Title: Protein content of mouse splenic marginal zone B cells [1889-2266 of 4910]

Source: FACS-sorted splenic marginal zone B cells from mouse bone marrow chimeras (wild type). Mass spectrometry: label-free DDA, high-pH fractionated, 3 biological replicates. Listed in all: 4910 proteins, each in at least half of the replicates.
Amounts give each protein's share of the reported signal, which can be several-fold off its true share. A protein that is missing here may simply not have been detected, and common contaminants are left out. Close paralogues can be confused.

Nxf1: 50 ppm; Rrp1b: 50 ppm; Pold2: 50 ppm; Stk38: 50 ppm; Cd81: 50 ppm; Dhrs7: 50 ppm; Lamp1: 50 ppm; Pak1ip1: 50 ppm; Fbxo22: 50 ppm; Dbt: 50 ppm; Rnf2: 50 ppm; Pgrmc1: 50 ppm; Fam32a: 50 ppm; Nt5c3a: 50 ppm; Tp53rkb: 50 ppm; Nup35: 50 ppm; Herc4: 50 ppm; Agk: 50 ppm; Srp14: 49 ppm.
Pou2f2: 49 ppm; Selenof: 49 ppm; Prkdc: 49 ppm; Jpt2: 49 ppm; Prrc2c: 49 ppm; Mrpl15: 49 ppm; Gtpbp1: 49 ppm; Osbp: 49 ppm; Tsfm: 49 ppm; Dnmt1: 49 ppm; Pccb: 49 ppm; Nelfa: 49 ppm; Cd47: 49 ppm; Dnajb1: 49 ppm; Pde12: 49 ppm; Dimt1: 49 ppm; Ash2l: 49 ppm; S100a13: 49 ppm; Chuk: 49 ppm.
Kif27: 49 ppm; Sms: 49 ppm; Steep1: 49 ppm; Appl1: 49 ppm; Bax: 49 ppm; Scfd1: 49 ppm; Ints3: 49 ppm; Dok3: 48 ppm; Skic8: 48 ppm; Atg3: 48 ppm; Ppp4r3a: 48 ppm; Nol9: 48 ppm; Pgm3: 48 ppm; Cwc27: 48 ppm; Ppp6r3: 48 ppm; Scrn2: 48 ppm; Ppp3r1: 48 ppm; Arhgap9: 48 ppm; Acy1: 48 ppm.
Brix1: 48 ppm; Krr1: 48 ppm; Arid1a: 48 ppm; Lsg1: 48 ppm; Mta1: 48 ppm; Sec24c: 48 ppm; Golgb1: 48 ppm; Prkag2: 48 ppm; Pnpt1: 48 ppm; Dera: 48 ppm; Foxk1: 48 ppm; Gmpr2: 48 ppm; Ermp1: 48 ppm; Coro1c: 48 ppm; Zmiz1: 48 ppm; Sp140: 48 ppm; Atg16l2: 47 ppm; Atxn2l: 47 ppm; Tbl3: 47 ppm.
Plekho2: 47 ppm; Tra2a: 47 ppm; Psmf1: 47 ppm; Vps4a: 47 ppm; Erg28: 47 ppm, detected in 2 of 3; Tars2: 47 ppm; Vbp1: 47 ppm; Rcl1: 47 ppm; Pdlim1: 47 ppm; Aco1: 47 ppm; Morf4l1: 47 ppm; Pold1: 47 ppm; Epn1: 47 ppm; Cd1d1/Cd1d2: 47 ppm; Eef1e1: 47 ppm; Stxbp2: 47 ppm; Zyx: 47 ppm; Brox: 47 ppm; Nfkbie: 47 ppm.
Cd19: 47 ppm; Trappc3: 47 ppm; Snx30: 47 ppm; Sec23b: 47 ppm; Cpox: 47 ppm; Nip7: 46 ppm; Stim1: 46 ppm; Uap1l1: 46 ppm; Kdm2a: 46 ppm; Tprkb: 46 ppm; Gcn1: 46 ppm; Bccip: 46 ppm; Xpnpep1: 46 ppm; Wdr55: 46 ppm; Cnpy3: 46 ppm; Ecm1: 46 ppm; Mideas: 46 ppm; Ptpn11: 46 ppm; Strn3: 46 ppm.
Babam2: 46 ppm; Rpp30: 46 ppm; Rasgrp2: 46 ppm; Tgtp1/Tgtp2: 46 ppm; Tmem11: 46 ppm; Pacs1: 46 ppm; Cnpy2: 46 ppm; Ptpn18: 46 ppm; Slc15a4: 46 ppm; Sugp1: 46 ppm; Thoc2: 46 ppm; Tpp2: 46 ppm; Rrp12: 46 ppm; Gmppa: 46 ppm; Wdr18: 46 ppm; Atp13a1: 46 ppm; Mtpn: 45 ppm; Smarcc1: 45 ppm; Dtd1: 45 ppm.
Lancl1: 45 ppm; Psmd9: 45 ppm; Napg: 45 ppm; Lap3: 45 ppm; Cul3: 45 ppm; Ppwd1: 45 ppm; Cab39: 45 ppm; Trmt5: 45 ppm; Mavs: 45 ppm; Ppil4: 45 ppm; Dus3l: 45 ppm; Kgd4: 45 ppm; Ppat: 45 ppm; Itsn2: 45 ppm; Nit2: 45 ppm; Faf2: 45 ppm; Uvrag: 45 ppm; Ttpal: 45 ppm; Magt1: 45 ppm.
Gfpt1: 45 ppm; C1d: 45 ppm, detected in 2 of 3; Setd2: 45 ppm; Rbm15: 45 ppm; Pgap1: 45 ppm; Rbm6: 44 ppm; Zc3h15: 44 ppm; Kif5b: 44 ppm; Ociad1: 44 ppm; Aarsd1: 44 ppm; Fxr1: 44 ppm; Arhgef2: 44 ppm; Rtf1: 44 ppm; Hpf1: 44 ppm; Blk: 44 ppm; Jpt1: 44 ppm; Mak16: 44 ppm; Ppig: 44 ppm; Xpo7: 44 ppm.
Txndc12: 44 ppm; Usp4: 44 ppm; Pik3c3: 44 ppm; Sh3bp1: 44 ppm; Pik3cg: 44 ppm; Crtc2: 44 ppm; Nup85: 44 ppm; Inpp5f: 44 ppm; Kdm5a: 44 ppm; Ddx52: 44 ppm; Slmap: 44 ppm; Kyat3: 44 ppm; Ddi2: 44 ppm; Necap2: 44 ppm; Cc2d1b: 44 ppm; Nploc4: 44 ppm; Arap1: 44 ppm; Rwdd1: 44 ppm; Eps15l1: 44 ppm.
Rragc: 44 ppm; Rps6ka4: 44 ppm; Ogt: 44 ppm; Pmpca: 44 ppm; Cbx8: 44 ppm; Lpcat1: 44 ppm; Scamp3: 44 ppm; Bysl: 44 ppm; Shmt1: 44 ppm; Vamp7: 44 ppm; Luc7l3: 44 ppm; Tuba1a: 44 ppm, detected in 2 of 3; Inpp5b: 44 ppm; Mvp: 43 ppm; Nudt2: 43 ppm; Rps6kb2: 43 ppm; Tmbim6: 43 ppm; Arrb1: 43 ppm; Nup37: 43 ppm.
Bcl7b: 43 ppm; Iars1: 43 ppm; Syap1: 43 ppm; Mrpl48: 43 ppm; Nfu1: 43 ppm; Papola: 43 ppm; Washc5: 43 ppm; Mphosph6: 43 ppm; Alad: 43 ppm; Ythdf2: 43 ppm; Dync1i2: 43 ppm; Rprd2: 43 ppm; Tes: 43 ppm; Isyna1: 43 ppm; Ass1: 43 ppm; Hspa14: 43 ppm; Ufd1: 43 ppm; Ubap2l: 43 ppm; Bnip1: 43 ppm.
Tor3a: 42 ppm; Actr1b: 42 ppm; Ahcyl1: 42 ppm; Sars2: 42 ppm; Ube3a: 42 ppm; Timm50: 42 ppm; Nrf1: 42 ppm; Dhcr7: 42 ppm; Aspscr1: 42 ppm; Pcif1: 42 ppm; Rbm5: 42 ppm; Polr2l: 42 ppm; Dnajc5: 42 ppm; Rfx5: 42 ppm; Eif3d: 42 ppm; Srp54: 42 ppm; Nelfb: 42 ppm; Mrps22: 42 ppm; Rassf5: 42 ppm.
Arhgap27: 42 ppm; Grap2: 42 ppm; Tbc1d10c: 42 ppm; Pgam5: 42 ppm; Irf8: 42 ppm; Kpna4: 42 ppm; Imp4: 42 ppm; Plekha2: 42 ppm; Fn3krp: 42 ppm; Iws1: 42 ppm; Card11: 42 ppm; Gnas: 41 ppm; Slc4a1ap: 41 ppm; Tlr9: 41 ppm; Suox: 41 ppm; Lamtor1: 41 ppm; Sec61g: 41 ppm; Rrs1: 41 ppm; Rrp7a: 41 ppm.
Gfus: 41 ppm; Mrpl41: 41 ppm; Nucb1: 41 ppm; Rasal1: 41 ppm; Pdk3: 41 ppm; Psmg2: 41 ppm; Kat7: 41 ppm; Eif4g2: 41 ppm; Por: 41 ppm; Cryzl1: 41 ppm; Myo18a: 41 ppm; Rrp1: 41 ppm; Phf2: 41 ppm; Wtap: 41 ppm; Oas1a: 41 ppm; Nt5dc1: 41 ppm; Paf1: 41 ppm; Ppp4r2: 41 ppm; Rab8b: 41 ppm.
Mrpl49: 41 ppm; Igkv6-17: 41 ppm; Flii: 41 ppm; Atrx: 41 ppm; Map2k2: 40 ppm; Atp6v0d1: 40 ppm; Dtymk: 40 ppm; Pus1: 40 ppm; Lrch4: 40 ppm; Lman1: 40 ppm; Tfeb: 40 ppm; Rpf2: 40 ppm; Gvin1: 40 ppm; Tsc22d4: 40 ppm; Prkaa1: 40 ppm; Lpcat2: 40 ppm; Ppp5c: 40 ppm; Stard5: 40 ppm; Pelp1: 40 ppm.
Cbl: 40 ppm; Mrpl12: 40 ppm; Prkd2: 40 ppm; Nme3: 40 ppm; Ap3d1: 40 ppm; Wdr77: 40 ppm; Rap1a: 40 ppm; Nup133: 40 ppm; Ada: 40 ppm; Selenot: 40 ppm; Mrpl37: 40 ppm; Tubb2a: 40 ppm; Pabpc4: 40 ppm; Trmt6: 40 ppm; Pctp: 40 ppm; Cmtm7: 40 ppm; Rbm26: 40 ppm; Tsr1: 40 ppm; Nubp2: 40 ppm.
Ptprj: 40 ppm; Parvg: 40 ppm; Ccdc124: 40 ppm; Ddrgk1: 40 ppm; Dnajc13: 40 ppm; Arfip1: 40 ppm; Ythdc1: 40 ppm; Phf8: 40 ppm; Smpd4: 40 ppm; Rad50: 39 ppm; Fcrl5: 39 ppm; Btla: 39 ppm; Tmx4: 39 ppm; Aldh16a1: 39 ppm; Pus7: 39 ppm; Wdr36: 39 ppm; Spin1: 39 ppm; Zbtb1: 39 ppm; Rbbp5: 39 ppm.
Rpl22l1: 39 ppm, detected in 2 of 3; Prkag1: 39 ppm; Ppp1r12a: 39 ppm; Mbd1: 39 ppm; Pon2: 39 ppm; Bcl10: 39 ppm; Cdk5: 39 ppm; Nup214: 39 ppm; Ppm1b: 39 ppm; Dnajc2: 39 ppm; Ndrg3: 39 ppm; Trex1: 39 ppm; Mccc1: 39 ppm; Timm44: 39 ppm; Ebf1/Ebf3: 39 ppm; Mettl1: 39 ppm; Ndufb1: 39 ppm; Thoc5: 39 ppm; Rab3gap1: 39 ppm.
Ech1: 39 ppm; Mef2d: 39 ppm; Xab2: 39 ppm; Psmg1: 39 ppm; Tbc1d1: 39 ppm; Utp4: 39 ppm; Eci2: 39 ppm; Cops7a: 39 ppm; Ago1: 39 ppm; Ints1: 39 ppm; Gripap1: 38 ppm; Znf638: 38 ppm; Baz2b: 38 ppm; Arf6: 38 ppm; Bag1: 38 ppm; Mettl16: 38 ppm; Aak1: 38 ppm.